Rattus norvegicus GSK3B-interacting protein (Gskip)

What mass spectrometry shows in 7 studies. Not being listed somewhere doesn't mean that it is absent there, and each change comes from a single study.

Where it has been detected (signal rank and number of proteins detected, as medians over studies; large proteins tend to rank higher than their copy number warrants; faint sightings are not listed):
• spinal cord  #3400 of 6700 (2 studies, 3400 to 3500)
• trigeminal ganglion  #3100 of 4800 (1 study)
• brain  #3500 of 5800 (2 studies, 2000 to 5000)
• hippocampus  #5100 of 8500 (2 studies, 4600 to 5500)